# Caenorhabditis elegans pqn-52 (Prion-like-(Q/N-rich)-domain-bearing protein)

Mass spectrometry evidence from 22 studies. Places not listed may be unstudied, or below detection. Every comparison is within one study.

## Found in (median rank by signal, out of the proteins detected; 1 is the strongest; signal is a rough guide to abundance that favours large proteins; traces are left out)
intestine — rank 470 of 2100 (1 study)
whole body — rank 880 of 5100 (4 studies, 760 to 1700)
whole organism — rank 840 of 4100 (6 studies, 410 to 1500)
gonad — rank 750 of 2500 (1 study)
young adult — rank 1200 of 5200 (2 studies, 530 to 1800)
whole animal — rank 1100 of 4700 (4 studies, 890 to 1700)
whole worm — rank 740 of 1400 (1 study)
adult worm — rank 980 of 2100 (1 study)
L4 larva — rank 1100 of 1700 (1 study)

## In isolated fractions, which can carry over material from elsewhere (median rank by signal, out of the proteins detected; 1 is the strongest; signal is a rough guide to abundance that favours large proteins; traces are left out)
whole animal, insoluble fraction — rank 800 of 3900 (1 study)

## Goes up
adult day 10 vs adult day 1 [single whole adult Caenorhabditis elegans worms]: 2.6x (n=10)
adult day 5 vs adult day 1 [single whole adult Caenorhabditis elegans worms]: 1.7x (n=11)
UV-B (60 mJ/cm2, 6 h) vs mock treatment [whole L1 larvae of Caenorhabditis elegans (wild type N2)]: 1.6x (n=5)
UV-B (60 mJ/cm2, 6 h) vs mock treatment [whole L1 larvae of Caenorhabditis elegans lin-52(n771) mutants]: 1.7x (n=5)
day 6 vs day 0, wild type [insoluble protein aggregates from Caenorhabditis elegans]: 4.3x (n=3)
adult day 12 vs adult day 2, both control RNAi [whole adult Caenorhabditis elegans worms fed E. coli HT115]: 2.3x (n=5)

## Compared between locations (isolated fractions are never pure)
gonad vs intestine, single-worm tissue [Caenorhabditis elegans]: 2.3x lower (n=6)
gonad vs intestine, tissue pooled from five worms [Caenorhabditis elegans]: 7.5x lower (n=4)
gonad vs intestine [Caenorhabditis elegans]: 10x lower (n=3)